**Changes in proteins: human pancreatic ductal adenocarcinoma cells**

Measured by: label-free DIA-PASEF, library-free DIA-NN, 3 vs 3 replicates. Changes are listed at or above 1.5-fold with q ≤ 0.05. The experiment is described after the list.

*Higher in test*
• DDTL/DDT  14x, q=0.04
• ZDHHC20  6.6x, q=0.01
• RTN3  5.9x, q=0.02
• TSPO  5.2x, q=0.03
• MPV17L2  4.6x, q=0.01
• MAPKAPK5  4.4x, q=0.04
• PRPS1L1/PRPS1  3.5x, q=0.01
• ANK1/ANK2  3.5x, q=0.01
• SH3BP5L  3.4x, q=0.04
• PRR12  2.7x, q=0.01
• SFN  2.3x, q=0.007
• FAM185A  2.3x, q=0.02
• PHYHIP  2x, q=0.02
• DHCR7  2x, q=0.001
• H1-0  2x, q=0.04
• SAT2  2x, q=0.004
• FOXP1  2x, q=0.03
• KATNA1  1.9x, q=0.03
• ATP23  1.9x, q=0.03
• WBP2  1.9x, q=0.01
• GNPDA1  1.8x, q=0.0003
• SPRYD7  1.8x, q=0.009
• NIBAN1  1.8x, q=0.001
• LPCAT3  1.8x, q=0.008
• EMC9  1.7x, q=0.04
• FDFT1  1.7x, q=0.001
• SPICE1  1.7x, q=0.01
• FAR1  1.7x, q=0.004
• CTH  1.7x, q=0.001
• ALDOC  1.7x, q=0.003
• PIK3AP1  1.7x, q=0.03
• MGST2  1.7x, q=0.008
• TSC22D2/TSC22D1  1.7x, q=0.03
• CD46  1.7x, q=0.02
• ERG28  1.7x, q=0.01
• REPS2/REPS1  1.6x, q=0.05
• SLC67A1  1.6x, q=0.003
• PAQR7  1.6x, q=0.05
• RAB13/RAB15/RAB8A/…  1.6x, q=0.01
• STEAP2  1.6x, q=0.02
• DAP  1.6x, q=0.01
• UAP1L1  1.6x, q=0.002
• TIMM17B  1.6x, q=0.05
• TRIM16  1.6x, q=0.02
• GABARAP/GABARAPL1  1.6x, q=0.05
• PRXL2A  1.6x, q=0.001
• KYAT1  1.6x, q=0.008
• FASN  1.6x, q=0.0006
• EIF2S3B  1.6x, q=0.02
• DNAJB4  1.6x, q=0.01
• HMOX1  1.6x, q=0.001
• RAB3IL1  1.6x, q=0.04
• GDPD1  1.6x, q=0.04
• ITPR2/ITPR3/ITPR1  1.6x, q=0.04
• IDI1  1.6x, q=0.0006
• AIFM2  1.5x, q=0.006
• OSBPL6  1.5x, q=0.03
• PLEKHF1  1.5x, q=0.01
• SCARB1  1.5x, q=0.001
• EBP  1.5x, q=0.02
• FBXL15  1.5x, q=0.01
• NEU1  1.5x, q=0.004
• TFDP2  1.5x, q=0.04
• CARD17P  1.5x, q=0.01
• ENO2  1.5x, q=0.001
• YIF1A  1.5x, q=0.03
• CTSL  1.5x, q=0.001
• CCNL1  1.5x, q=0.04
• MVK  1.5x, q=0.03

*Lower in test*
• ZFP91  6.6x, q=0.0006
• ARPIN  5x, q=0.01
• LSM7  4x, q=0.004
• WIZ  3.4x, q=0.03
• TMEM39B  3.4x, q=0.02
• ZBTB11  3.4x, q=0.005
• MSL3  3.1x, q=0.008
• ZMYM2  2.6x, q=0.0006
• ITGA6  2.6x, q=0.04
• SCPEP1  2.5x, q=0.0006
• SLC16A2  2.5x, q=0.02
• SLC25A20  2.5x, q=0.04
• ZBTB21  2.4x, q=0.002
• PLSCR1  2.4x, q=0.02
• LPXN  2.3x, q=0.001
• LPP  2.3x, q=0.0006
• COX6C  2.3x, q=0.0009
• MIER3  2.2x, q=0.02
• TADA3  2.2x, q=0.05
• SAP30L  2.2x, q=0.008
• METTL15  2.1x, q=0.003
• SYVN1  2.1x, q=0.04
• PRKACG  2x, q=0.01
• PIMREG  2x, q=0.004
• APEX2  1.9x, q=0.03
• COX7A2L  1.9x, q=0.0009
• ANKRD40  1.8x, q=0.04
• UNG  1.8x, q=0.01
• INIP  1.8x, q=0.04
• DDT  1.8x, q=0.004
• MRPL33  1.8x, q=0.02
• COX6A1  1.7x, q=0.003
• RBM4  1.7x, q=0.02
• MTRF1L  1.7x, q=0.01
• ZNF644  1.7x, q=0.02
• SSBP3  1.7x, q=0.03
• VMP1  1.7x, q=0.01
• NFU1  1.7x, q=0.002
• COQ3  1.7x, q=0.002
• MTFMT  1.6x, q=0.02
• ACAD10  1.6x, q=0.005
• ASF1B  1.6x, q=0.01
• DHX40  1.6x, q=0.04
• UBE2S  1.6x, q=0.002
• IFITM3  1.6x, q=0.04
• CHMP1B  1.6x, q=0.01
• TSPAN14  1.6x, q=0.04
• MT-CO2  1.6x, q=0.004
• TXNIP  1.6x, q=0.008
• UNC93B1  1.6x, q=0.02
• F2R  1.6x, q=0.03
• MAGED4  1.5x, q=0.04
• PPT2  1.5x, q=0.02
• MT-ND1  1.5x, q=0.02
• PTGR3  1.5x, q=0.001
• MZT2B/MZT2A  1.5x, q=0.01

What differed: JWJ-01-306 (3 days) vs DMSO. Human pancreatic ductal adenocarcinoma cells were treated with JWJ-01-306 or DMSO vehicle for 3 days. JWJ-01-306 is a molecular glue degrader aimed at ZBTB11, a C2H2 zinc finger transcription factor that controls nuclear genes for the mitoribosome and electron transport chain.

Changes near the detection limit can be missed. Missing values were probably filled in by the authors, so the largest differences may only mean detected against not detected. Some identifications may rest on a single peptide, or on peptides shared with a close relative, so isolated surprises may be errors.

ZBTB11 is reduced, together with the zinc finger proteins ZFP91, WIZ, ZMYM2 and ZBTB21. ZFP91 and WIZ are known neosubstrates of cereblon-based molecular glues, so some of these losses may be off-target degradation rather than effects of losing ZBTB11. Mitochondrial proteins such as COX6C, COX7A2L, SLC25A20 and METTL15 are also lower.